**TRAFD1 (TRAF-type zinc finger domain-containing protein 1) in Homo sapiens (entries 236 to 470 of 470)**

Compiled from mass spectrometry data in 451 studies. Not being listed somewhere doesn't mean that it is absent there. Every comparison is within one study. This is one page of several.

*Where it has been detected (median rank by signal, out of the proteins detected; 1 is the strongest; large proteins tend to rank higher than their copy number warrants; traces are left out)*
* OVCAR-8 cells; rank 4100 of 6600 (1 study)
* BT-20 cells; rank 4600 of 8100 (1 study)
* SH-SY5Y cells; rank 4500 of 8000 (8 studies, middle half 3400 to 4700)
* Huh7 cells; rank 4600 of 8200 (5 studies, 4000 to 4800)
* Huh7 cells (Homo sapiens with MERS coronavirus); rank 4200 of 6900 (1 study)
* SK-MEL-2 cells; rank 4600 of 8000 (1 study)
* prostate cancer organoids; rank 4300 of 7100 (1 study)
* colon goblet cells; rank 4200 of 6800 (1 study)
* cultured cancer cells; rank 4700 of 8300 (1 study)
* A549 cells (Homo sapiens with Severe acute respiratory syndrome coronavirus 2); rank 4000 of 6000 (2 studies, 2900 to 5100)
* Panc 10.05 cells; rank 3800 of 5500 (1 study)
* Ishikawa cells; rank 4300 of 6800 (1 study)
* MFM223 and MDA-MB-231 cells; rank 4300 of 6900 (1 study)
* RS4;11 cells; rank 4000 of 5800 (1 study)
* mobilized peripheral blood CD34+ cells; rank 4700 of 8300 (1 study)
* NB1 cells; rank 4700 of 8300 (2 studies, 4200 to 5300)
* SKOV3-IP1 cells; rank 4100 of 6300 (1 study)
* SK-MEL-28 cells; rank 5400 of 11000 (1 study)
* HT-29 cells; rank 4800 of 8300 (2 studies, 3000 to 6500)
* TIG-3 cells; rank 4300 of 6700 (1 study)
* U-937 cells; rank 4300 of 6500 (2 studies, 3800 to 4700)
* hTERT RPE-1 cells; rank 4700 of 7800 (2 studies, 4600 to 4700)
* MDA-MB-231 cells; rank 4200 of 6400 (7 studies, 560 to 5300)
* pancreatic cancer cells; rank 4200 of 6300 (1 study)
* H460 cells; rank 4300 of 6500 (1 study)
* SW1990 cells; rank 4400 of 7000 (1 study)
* microglia; rank 4500 of 7200 (1 study)
* cervical squamous cell carcinoma cells; rank 4300 of 6300 (1 study)
* pericytes (Homo sapiens with Severe acute respiratory syndrome coronavirus 2); rank 4300 of 6500 (1 study)
* HUVEC; rank 5000 of 8500 (3 studies, 4100 to 5100)
* MM.1S cells; rank 4500 of 7100 (2 studies, 3600 to 5500)
* skin tumor; rank 4400 of 6500 (1 study)
* glioblastoma cells; rank 5100 of 8700 (2 studies, 3900 to 6200)
* LS180 cells; rank 5700 of 11000 (1 study)
* brain; rank 4400 of 6300 (1 study)
* MelJuSo cells; rank 4500 of 6700 (1 study)
* endothelial colony forming cells; rank 5000 of 8300 (1 study)
* U-87 MG cells; rank 4800 of 7400 (1 study)
* iPSC-derived neurons; rank 4900 of 7500 (2 studies, 4200 to 5500)
* pericytes (Homo sapiens with Human immunodeficiency virus 1 with Severe acute respiratory syndrome coronavirus 2); rank 4500 of 6500 (1 study)
* iPSC-derived neural cells; rank 5100 of 8300 (1 study)
* AsPC-1 cells; rank 4600 of 6700 (1 study)
* iPSC-derived cardiac cells; rank 4700 of 6800 (1 study)
* AML cells; rank 4600 of 6600 (1 study)
* lung endothelial cells; rank 5300 of 8500 (1 study)
* brain endothelial cells; rank 5300 of 8500 (1 study)
* aortic endothelial cells; rank 5400 of 8600 (1 study)
* MCF10A cells; rank 5000 of 7400 (3 studies, 4300 to 5200)
* kidney endothelial cells; rank 5400 of 8500 (1 study)
* liver endothelial cells; rank 5400 of 8400 (1 study)
* valve interstitial cells; rank 5100 of 7600 (1 study)
* colorectal tumor; rank 5900 of 10000 (1 study)
* iPSC-derived macrophages; rank 5700 of 9100 (1 study)
* SEM cells; rank 5400 of 8100 (1 study)
* blood outgrowth endothelial cells; rank 5500 of 8300 (1 study)
* D283 Med cells; rank 6100 of 9600 (1 study)
* LNCaP cells; rank 5800 of 8800 (1 study)
* cardiac endothelial cells; rank 5800 of 8400 (1 study)
* NCI-H660 cells; rank 6100 of 9500 (1 study)
* iPSC-derived dopaminergic neurons; rank 6000 of 8800 (1 study)
* 1321N1 cells; rank 6800 of 11000 (1 study)

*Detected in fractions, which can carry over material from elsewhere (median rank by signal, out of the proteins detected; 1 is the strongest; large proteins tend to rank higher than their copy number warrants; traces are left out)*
* fibroblasts, cytosol (Homo sapiens with Murine respirovirus); rank 1300 of 5900 (1 study)
* fibroblasts, cytosol; rank 1400 of 6100 (1 study)

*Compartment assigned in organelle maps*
* cytosol; U2OS cells, HEK293 cells, SGBS adipocytes, SGBS preadipocytes, THP-1 cells, iNeurons, HaCaT cells

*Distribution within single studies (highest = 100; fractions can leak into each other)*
* haematopoietic and lymphoid cancer cell lines 100, prostate cancer cell lines 50, breast cancer cell lines 44, urinary tract cancer cells 40, down to biliary tract cancer cell lines 12
* MCF7 cells 100, HCC1937 cells 81, HCC70 cells 74, HCC1187 cells 61, down to HCC1569 cells 39
* MCF7 cells 100, T47D cells 70, HCC38 cells 66, CAL-51 cells 66, down to SUM149PT cells 50
* HCC1937 cells 100, BT-549 cells 56, SUM185PE cells 51, MDA-MB-468 cells 51, down to HCC2157 cells 32
* induced pluripotent stem cells 100, RKO cells 59, HT-29 cells 56
* SET-2 cells 100, ML-2 cells 85, SD-1 cells 79, HEL92.1.7 cells 76, down to SKM-1 cells 14
* CAL-33 cells 100, HEK293T cells 72, SK-N-AS cells 46, Jurkat cells 23
* K562 cells 100, NCI-H1975 cells 74, MCF7 cells 71, A431 cells 55, down to SK-MEL-2 cells 21
* PANC-1 cells 100, MIA PaCa-2 cells 81, Panc 10.05 cells 34, SW1990 cells 27, down to HPAC cells 16
* fractions of neural stem cells: cytosol 100, whole 77, nucleus 30

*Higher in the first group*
* NS1 G184R vs NS1 G184 virus (dsRNA-binding mutant, F103/M106 background) [human A549 cells]: 1.9× (n=6)
* influenza A virus infection (18 h) vs mock [human A549 cells]: 1.6× (n=3)
* IFN-beta deltaS13 10x vs mock [human A549 lung epithelial cells carrying an ISG15-promoter Renilla reporter (AIR cells)]: 4.2× (n=3)
* adrenocortical tumour vs normal adrenal tissue [adrenal gland tissue from children]: 1.7× (n=32)
* nsp15 H235A EndoU mutant vs wild-type SARS-CoV-2 (72 h) [human stem cell-derived lung alveolar type II epithelial cells]: 1.8× (n=3)
* interferon gamma vs untreated [cultured human aortic endothelial cells]: 4.7× (n=2)
* EBV infection (2 days) vs uninfected [primary B cells isolated from human peripheral blood and cultured]: 1.5× (n=3)
* EBV infection (4 days) vs uninfected [primary B cells isolated from human peripheral blood and cultured]: 1.5× (n=3)
* EBV infection (7 days) vs uninfected [primary B cells isolated from human peripheral blood and cultured]: 1.5× (n=3)
* EBV infection (14 days) vs uninfected [primary B cells isolated from human peripheral blood and cultured]: 1.5× (n=3)
* EBV infection (28 days) vs uninfected [primary B cells isolated from human peripheral blood and cultured]: 1.6× (n=3)
* interferon gamma vs untreated [human blood outgrowth endothelial cells grown in culture]: 5.3× (n=3)
* interferon gamma vs untreated [cultured human brain endothelial cells]: 4.3× (n=3)
* BT-549 triple-negative breast cancer cells vs non-tumorigenic MCF-10A cells [human BT-549 breast cancer cells vs human MCF-10A breast epithelial cells]: 1.9× (n=9)
* TNFa-mix vs untreated [human Caco-2 cells]: 5.5× (n=6)
* ancestral SARS-CoV-2 (3 days) vs not infected [human Calu-3 lung adenocarcinoma cells]: 1.3× (n=3)
* interferon gamma vs untreated [cultured human cardiac endothelial cells]: 4× (n=3)
* 100 U interferon-beta vs vehicle at time point 7 [primary human CD4 T cells]: 2.3× (n=4)
* 1000 U interferon-beta vs vehicle at time point 7 [primary human CD4 T cells]: 2.3× (n=4)
* 48 h after BCR stimulation vs before stimulation [primary chronic lymphocytic leukemia B cells from peripheral blood of patients, cultured ex vivo]: 4.6× (n=6)
* 96 h after BCR stimulation vs before stimulation [primary chronic lymphocytic leukemia B cells from peripheral blood of patients, cultured ex vivo]: 7.9× (n=6)
* FBL knockdown vs scrambled control, 96 h [cultured human cells]: 1.3× (n=3)
* DRESS vs healthy skin [pan-cytokeratin-positive keratinocytes laser-microdissected from FFPE skin biopsies of people]: 1.7× (n=5)
* toxic epidermal necrolysis vs healthy skin [pan-cytokeratin-positive keratinocytes laser-microdissected from FFPE skin biopsies of people]: 1.8× (n=5)
* active eosinophilic esophagitis vs controls without active disease [esophageal biopsies from people]: 2.7× (n=15)
* heat shock vs control [crude chromatin fraction of human HEK293 cells]: 2.5× (n=3)
* heat shock followed by recovery vs control [crude chromatin fraction of human HEK293 cells]: 2.3× (n=3)
* interferon gamma vs untreated [cultured human umbilical vein endothelial cells]: 4.4× (n=3)
* IFNγ plus LPS vs IL-4 (48 h) [macrophages differentiated from human induced pluripotent stem cells]: 9.7× (n=3)
* ATP6V1E1 knockdown vs non-targeting control [lysosomes isolated by Lyso-IP from human K562 CRISPRi cells (total lysosomal extract)]: 1.9× (n=3)
* interferon gamma vs untreated [cultured human kidney endothelial cells]: 4.6× (n=3)
* differentiation day 3 (72 h) vs proliferating myoblasts (day -1) [immortalized human KM155C25 skeletal muscle satellite cells]: 1.6× (n=3)
* differentiation day 4 (96 h) vs proliferating myoblasts (day -1) [immortalized human KM155C25 skeletal muscle satellite cells]: 1.6× (n=3)
* interferon gamma vs untreated [cultured human liver endothelial cells]: 3.8× (n=3)
* day 15 of differentiation vs day 0, wild type [human LUHMES cells differentiated towards neurons in culture]: 1.5× (n=3)
* interferon gamma vs untreated [cultured human lung endothelial cells]: 4.1× (n=3)
* M1 macrophages vs monocytes [monocyte-derived myeloid cells from healthy human blood donors vs monocytes from healthy human blood donors]: 2.7× (n=3)
* NEDD4 siRNA knockdown vs control siRNA [human MDA-MB-231 breast cancer cells]: 1.3× (n=3)
* palbociclib (7 days) vs DMSO, in serum-containing medium [human MDA-MB-231 breast cancer cells]: 1.5× (n=2)
* palbociclib (7 days) vs DMSO, serum-free medium for the last 24 h [human MDA-MB-231 breast cancer cells]: 1.3× (n=3)
* M1 polarization (LPS + IFN-gamma) vs M2 polarization (IL-4 + IL-13) [in vitro polarized macrophages derived from blood monocytes of healthy donors]: 3.9× (n=3)
* IGF1 supplementation vs none, day 3 of differentiation [primary human myotubes differentiated in culture from skeletal muscle myoblasts in serum-free medium]: 2.3× (n=4)
* IGF1 supplementation vs none, day 5 of differentiation [primary human myotubes differentiated in culture from skeletal muscle myoblasts in serum-free medium]: 2.9× (n=4)
* IGF1 supplementation vs none, day 7 of differentiation [primary human myotubes differentiated in culture from skeletal muscle myoblasts in serum-free medium]: 1.9× (n=4)
* IGF1 supplementation vs none, day 8 of differentiation [primary human myotubes differentiated in culture from skeletal muscle myoblasts in serum-free medium]: 2.8× (n=4); this study has 3 more such comparisons
* IFN-γ (24 h) vs no IFN-γ, both with negative control siRNA [human NCI-H1944 lung adenocarcinoma cells]: 3.1× (n=3)
* IFN-γ (48 h) vs no IFN-γ, both with negative control siRNA [human NCI-H1944 lung adenocarcinoma cells]: 2× (n=3)
* IFN-γ (24 h) vs no IFN-γ, both with PTP4A1 siRNA [human NCI-H1944 lung adenocarcinoma cells]: 2.6× (n=3)
* IFN-γ (48 h) vs no IFN-γ, both with PTP4A1 siRNA [human NCI-H1944 lung adenocarcinoma cells]: 1.5× (n=3)
* ONECUT2 induction with doxycycline vs uninduced [human NCI-H510 small cell lung cancer cells with doxycycline-inducible ONECUT2]: 2.3× (n=4)
* in vivo matured MII vs germinal vesicle stage [human oocytes]: quantified only in In vivo matured (n=12)
* RMC-7977 (168 h) vs DMSO [human PANC-1 pancreatic cancer cells]: 1.8× (n=3)
* sotorasib (3 days) vs DMSO [human pancreatic ductal adenocarcinoma cells]: 3.8× (n=3)
* sotorasib (5 days) vs DMSO [human pancreatic ductal adenocarcinoma cells]: 2.6× (n=3)
* palbociclib alone (enlarged) vs palbociclib plus Torin1 for 6 days [human RPE1 cells arrested in G1 with palbociclib]: 1.7× (n=3)
* IFNγ priming vs no priming, both infected with EPEC-0 for 2 h [human SNU-C5 colorectal cancer cells]: 1.6× (n=2)
* IFNγ priming vs no priming, both infected with EPEC-1 for 2 h [human SNU-C5 colorectal cancer cells]: 1.6× (n=2)
* heat-inactivated MVA (12 h) vs mock-infected (12 h) [PMA-differentiated human THP-1 macrophages]: 2× (n=2)

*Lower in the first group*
* PTGES3 CRISPRi knockdown vs control sgRNA [human 22Rv1 prostate cancer cells expressing CRISPRi]: 3.2× (n=3)
* RTCB knockout vs non-targeting control, both pre-treated with interferon alpha [human A549 lung adenocarcinoma cells pre-treated with interferon alpha]: 2.2× (n=4)
* leukocyte adhesion deficiency vs healthy [purified blood neutrophil granulocytes from humans]: 2× (n=3)
* cortical organoids (BrainPhys medium) vs undifferentiated iPSCs [10-week cortical organoids differentiated from human induced pluripotent stem cells vs human induced pluripotent stem cells (UCLiOO017-A-1 line)]: 3.3× (n=3)
* gefitinib-resistant HCC827/GR vs parental HCC827 [human HCC827 lung adenocarcinoma cells]: 1.9× (n=3)
* MRPS27 knockout vs wild type [human HEK293 cells]: 2.1× (n=4)
* MRPS31 knockout vs wild type [human HEK293 cells]: 1.8× (n=4)
* Torin2 (24 h) vs DMSO [human HMC3 microglial cells]: 2.1× (n=3)
* PHD2 and GSTP1 double knockout vs control [human HT29 colorectal cancer cells]: 2× (n=3)
* induced hepatocytes vs iPSCs, both control [induced hepatocytes differentiated from human iPSCs in culture vs human induced pluripotent stem cells]: 1.6× (n=5)
* 9 days of differentiation vs undifferentiated iPSCs [human iPSC-derived NGN2-induced glial-free excitatory neurons (igNeurons) differentiated from iPSCs]: 1.6× (n=3)
* JC polyomavirus infection (day 21) vs mock infection [small extracellular vesicles from the supernatant of human iPSC-derived astrocytes]: 1.8× (n=4)
* day 7 of neuronal differentiation vs undifferentiated iPSCs [human KOLF2.1J iPSCs differentiated into neurons in culture]: 1.7× (n=5)
* day 13 of differentiation vs day 0 iPSCs [human Ff-I01 iPSCs differentiated into hepatocyte-like cells in 2D culture]: 1.4× (n=3)
* day 17 of differentiation vs day 0 iPSCs [human Ff-I01 iPSCs differentiated into hepatocyte-like cells in 2D culture]: 2.5× (n=2)
* day 21 of differentiation vs day 0 iPSCs [human Ff-I01 iPSCs differentiated into hepatocyte-like cells in 2D culture]: 1.9× (n=3)
* LNCaP prostate cancer cells vs benign RWPE-1 cells, both in MEM [human LNCaP prostate cancer cells vs human RWPE-1 benign prostate epithelial cells]: 2.7× (n=3)
* radioresistant vs parental (radiosensitive) [human MDA-MB-231 triple-negative breast cancer cells]: 1.5× (n=3)
* JPH203 vs untreated [human MIA PaCa-2 pancreatic cancer cells]: 1.6× (n=3)
* CAF-induced MDSC vs immature dendritic cells [monocyte-derived myeloid cells from healthy human blood donors]: 2.2× (n=3)
* PRLX-93936 (500 nM, 10 h) vs DMSO [human PANC-1 pancreatic cancer cells]: 1.8× (n=3)
* day 59 duct-like organoids vs day 13 pancreatic progenitors [pancreatic cells differentiated in vitro from human embryonic stem cell line HUES8]: 1.4× (n=3)
* compound T (48 h) vs DMSO [human PC3 cells]: 1.7× (n=3)
* KSFM vs MEM culture medium in RWPE-1 cells [human RWPE-1 benign prostate epithelial cells]: 3.1× (n=3)
* 10 µM TBBPA vs DMSO (8 days) [in vitro differentiated human SGBS adipocytes]: 1.6× (n=4)
* FB23-2 (8 µM, 24 h) vs DMSO [patient-derived SU-DIPGXIII diffuse midline glioma cells]: 1.7× (n=3)
* 100 mM ethanol for 48 h vs untreated [human VL-17A cells (HepG2 derivative overexpressing alcohol dehydrogenase and CYP2E1)]: 1.6× (n=5)

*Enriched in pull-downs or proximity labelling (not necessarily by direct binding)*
* ADAR1 p150 EAA mutant bait vs GFP control bait, no interferon [tagged-bait pull-downs from human Flp-In T-REx 293 cells]: quantified only in p150 EAA untreated (n=3)
* HDAC1-FLAG pull-down vs control pull-down [anti-FLAG pull-downs from human HAP1 cells]: 4.3× (n=3)
* RPN11-tag pull-down vs untagged wild-type control, both crosslinked [streptavidin pull-downs from human HCT116 cells]: 3.8× (n=2)
* wild-type iRhom2-3xHA pull-down vs GFP control [anti-HA immunoprecipitates from human HEK293 cells stably expressing GFP or HA-tagged mouse iRhom2]: 4.4× (n=3)
* EPOP C-terminal mutant pull-down vs GFP alone [anti-FLAG pull-downs from human HEK293 cells stably expressing FLAG-HA-EPOP vs anti-FLAG pull-downs from human HEK293 cells stably expressing FLAG-HA-GFP]: quantified only in EPOP Cterm mutant (n=4)
* TwinStrep-AMPK alpha1 pull-down vs vector control pull-down [Strep affinity pull-downs from human HEK293T cells]: 8.1× (n=3)
* BirA*-CoREST1 pull-down vs BirA*-NLS [streptavidin pull-downs from human HEK293T cells transiently expressing BirA* fusion proteins]: 2.2× (n=3)
* mature ISG15 bait vs eDHFR bait, both with interferon-α for 24 h [anti-FLAG Virotrap particle pull-downs from human HEK293T cells]: quantified only in ISG15 + IFN (n=4)
* non-conjugatable ISG15 bait vs eDHFR bait, both with interferon-α for 24 h [anti-FLAG Virotrap particle pull-downs from human HEK293T cells]: quantified only in ISG15 GG>AA + IFN (n=4)
* ISG15 precursor bait vs eDHFR bait, both with interferon-α for 24 h [anti-FLAG Virotrap particle pull-downs from human HEK293T cells]: quantified only in pre-ISG15 + IFN (n=4)
* ubiquitin pull-down vs empty beads [Strep-Tactin pull-downs from human HEK293T cell lysate]: quantified only in ubiquitin (n=3)
* organic solvent extraction of cross-linked nucleic acid-protein complexes vs total cell lysate [human 293T cells]: 3.6× (n=3)
* Strep-tagged ubiquitin pull-down vs empty beads [Strep-Tactin pull-downs from human HEK293T whole cell extract]: 5.7× (n=3)
* GFP-TRIB3 pull-down vs GFP alone [anti-GFP pull-downs from human HEK293T cells transiently expressing GFP-fusion proteins]: 8.9× (n=3)
* GFP-TRIB3 N-terminal deletion pull-down vs GFP alone [anti-GFP pull-downs from human HEK293T cells transiently expressing GFP-fusion proteins]: 11× (n=3)
* GFP-TRIB3 C-terminal deletion pull-down vs GFP alone [anti-GFP pull-downs from human HEK293T cells transiently expressing GFP-fusion proteins]: 12× (n=3)
* APEX2-HspB2 with equimolar HspB3 vs APEX2-NLS control [streptavidin pull-downs of biotinylated proteins from human HEK293T cells]: 2.5× (n=2)
* ZFAND1 N-terminal proteoform pull-down vs eDHFR control [Virotrap particle anti-FLAG pull-downs from human HEK293T cells]: quantified only in ZFAND1 proteoform (n=3)
* Af1521 beads vs empty beads, with wild-type PARP14 expressed [Af1521 macrodomain pull-downs from human HEK293T cells expressing YFP-PARP14 vs empty control-bead pull-downs from human HEK293T cells expressing YFP-PARP14]: quantified only in WT Af1521 (n=5, technical repeats)
* FLAG-TRAF7 WD40 pull-down vs empty FLAG vector, with Tri1 1-128-Strep co-expressed [anti-FLAG pull-downs from human HEK293T cells co-expressing Tri1 residues 1-128-Strep]: quantified only in WD40 bait, Tri1 1-128 (n=3)
* NUDT5 Y74F-3xFlag pull-down vs untagged control pull-down [anti-FLAG pull-downs from human HEK293T cells]: 2.2× (n=3, technical repeats)
* PRICKLE2 miniTurboID vs miniTurboID alone [streptavidin pull-downs of biotinylated proteins from human HEK293 T-REx cells expressing miniTurboID-V5]: 3.1× (n=5)
* PRICKLE3 miniTurboID vs miniTurboID alone [streptavidin pull-downs of biotinylated proteins from human HEK293 T-REx cells expressing miniTurboID-V5]: 3.1× (n=5)
* ATG7(2) pull-down vs empty vector pull-down [anti-FLAG pull-downs from human Huh7 cells]: 2.9× (n=3)
* ATG7(2) pull-down vs uninduced control pull-down [anti-FLAG pull-downs from human Huh7 cells]: 3.3× (n=3)
* E273T envelope pull-down vs control pull-down [anti-FLAG pull-downs from human Huh7 cells expressing FLAG-tagged dengue virus envelope protein]: 8.1× (n=3)

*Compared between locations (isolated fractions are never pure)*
* nucleus vs cytosol, resting cells [Homo sapiens CD4+ T cells]: 3.1× lower (n=3)
* membrane/organelle fraction vs cytosol, resting cells [Homo sapiens CD4+ T cells]: 2.5× lower (n=3)
* fibroblasts vs iPSCs [Homo sapiens]: 1.3× lower (n=3)
* HT-29 cells vs iPSCs [Homo sapiens]: 1.8× lower (n=3)
* nucleus vs whole cell input [human neural stem cells]: 2× lower (n=4)
* nucleus vs cytosol [human neural stem cells]: 2.8× lower (n=4)
* PC3 vs 22RV1 cells, both vehicle controls in full medium [Homo sapiens]: 2.3× lower (n=2)
* RKO cells vs iPSCs [Homo sapiens]: 1.7× lower (n=3)

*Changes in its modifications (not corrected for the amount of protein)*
* S209 phosphorylation (O14545): 10% serum (10 min) vs untreated [human BT-474 cells]: 28× lower (n=4)
* S278 phosphorylation (O14545): Salmonella infection (30 min) vs uninfected [human HCT116 cells]: 3.7× higher (n=3)
* S278 phosphorylation (O14545): Salmonella infection (2 h) vs uninfected [human HCT116 cells]: 1.8× higher (n=3)
* S278 phosphorylation (O14545): Salmonella infection for 2 h vs 30 min [human HCT116 cells]: 1.8× lower (n=3)
* S278 phosphorylation (O14545): MRTX1257 (24 h) vs DMSO [human MIA PaCa-2 pancreatic cancer cells]: 1.8× higher (n=4)
* S320 phosphorylation (O14545): okadaic acid vs untreated [human retinal pigment epithelial cells]: 2.3× higher (n=3)
* S326 phosphorylation (O14545): CRP-XL (10 µg/ml, 5 min) vs resting [washed blood platelets from healthy adult volunteers]: 1.5× lower (n=5)
* S327 phosphorylation (O14545): CT45 siRNA vs control siRNA, untreated [human 59M ovarian cancer cells]: 2.1× lower (n=4)
* S327 phosphorylation (O14545): CT45 siRNA vs control siRNA, carboplatin [human 59M ovarian cancer cells]: 1.8× lower (n=4)
* S327 phosphorylation (O14545): MRTX1257 (24 h) vs DMSO [human MIA PaCa-2 pancreatic cancer cells]: 1.5× higher (n=4)
* S327 phosphorylation (O14545): okadaic acid vs untreated [human retinal pigment epithelial cells]: 1.3× lower (n=3)
* S327 phosphorylation (O14545): DYRK1A(WT)-SFB overexpression vs parental [human RPE-1 retinal pigment epithelial cells]: 1.4× higher (n=4)
* S409 phosphorylation (O14545): CRP-XL (10 µg/ml, 5 min) vs resting [washed blood platelets from healthy adult volunteers]: 1.9× higher (n=5)
* S409 phosphorylation (O14545): okadaic acid vs untreated [human retinal pigment epithelial cells]: 3.6× higher (n=3)
* S409 phosphorylation (O14545): SCF (8 min) vs untreated [human skin-derived mast cells cultured from skin]: 2.4× higher (n=3)
* S409 phosphorylation (O14545): SCF (8 min) vs untreated [human skin-derived mast cells cultured from foreskin tissue]: 2.4× higher (n=3)
* S415 phosphorylation (O14545): hypoxia and glucose deprivation vs normoxia and glucose-replete [human 5637 bladder cancer cells]: 1.9× lower (n=3)
* S415 phosphorylation (O14545): CRP-XL (10 µg/ml, 5 min) vs resting [washed blood platelets from healthy adult volunteers]: 1.4× lower (n=5)
* S415 phosphorylation (O14545): MRTX1257 (24 h) vs DMSO [human NCI-H358 lung cancer cells]: 1.5× higher (n=4)
* S415 phosphorylation (O14545): MRTX1257 (24 h) vs DMSO [human MIA PaCa-2 pancreatic cancer cells]: 1.9× higher (n=4)
* S415 phosphorylation (O14545): okadaic acid vs untreated [human retinal pigment epithelial cells]: 1.5× lower (n=3)
* S415 phosphorylation (O14545): hypoxia and glucose deprivation vs normoxia and glucose-replete [human T24 bladder cancer cells]: 1.7× lower (n=3)
* S470 phosphorylation (O14545): 30 min anti-IgM stimulation vs unstimulated, both with DMSO solvent [human BL-2 Burkitt lymphoma cells]: 1.9× higher (n=2)
* S470 phosphorylation (O14545): 10% serum (10 min) vs untreated [human BT-474 cells]: 4.2× lower (n=4)
* S470 phosphorylation (O14545): Salmonella infection (30 min) vs uninfected [human HCT116 cells]: 1.7× higher (n=3)
* S470 phosphorylation (O14545): Salmonella infection for 2 h vs 30 min [human HCT116 cells]: 1.7× lower (n=3)
* S470 phosphorylation (O14545): 10% serum (10 min) vs untreated [human HepG2 cells]: 11× higher (n=4)
* S470 phosphorylation (O14545): 10% serum (10 min) vs untreated [human ML-1 cells]: 2.9× higher (n=4)
* S470 phosphorylation (O14545): SCF (8 min) vs untreated [human skin-derived mast cells cultured from skin]: 3.2× higher (n=3)
* S470 phosphorylation (O14545): SCF (8 min) vs untreated [human skin-derived mast cells cultured from foreskin tissue]: 3.2× higher (n=3)
* S480 phosphorylation (O14545): 30 min anti-IgM stimulation vs unstimulated, both with DMSO solvent [human BL-2 Burkitt lymphoma cells]: 1.8× lower (n=2)
* S480 phosphorylation (O14545): 10% serum (10 min) vs untreated [human DLD-1 cells]: 4.2× lower (n=4)
* S480 phosphorylation (O14545): Salmonella infection (30 min) vs uninfected [human HCT116 cells]: 2× lower (n=3)
* S487 phosphorylation (O14545): 10% serum (10 min) vs untreated [human HaCaT cells]: 16× higher (n=4)
* S487 phosphorylation (O14545): SCF (30 min) vs untreated [human skin-derived mast cells cultured from skin]: quantified only in SCF 30 min (n=3)
* S487 phosphorylation (O14545): SCF (30 min) vs untreated [human skin-derived mast cells cultured from foreskin tissue]: quantified only in SCF 30 min (n=3)
* S491 phosphorylation (O14545): 10% serum (10 min) vs untreated [human HaCaT cells]: 2.1× lower (n=4)
* S530 phosphorylation (O14545): 10% serum (10 min) vs untreated [human HaCaT cells]: 31× lower (n=4)
* T414 phosphorylation (O14545): CRP-XL (10 µg/ml, 5 min) vs resting [washed blood platelets from healthy adult volunteers]: 1.3× lower (n=5)
* T414 phosphorylation (O14545): MRTX1257 (24 h) vs DMSO [human MIA PaCa-2 pancreatic cancer cells]: 1.9× higher (n=4)
* Y108 phosphorylation (O14545): 30 min anti-IgM stimulation vs unstimulated, both with DMSO solvent [human BL-2 Burkitt lymphoma cells]: 13× higher (n=2)
* Y558 phosphorylation (O14545): 30 min anti-IgM stimulation vs unstimulated, both with DMSO solvent [human BL-2 Burkitt lymphoma cells]: 1.6× higher (n=2)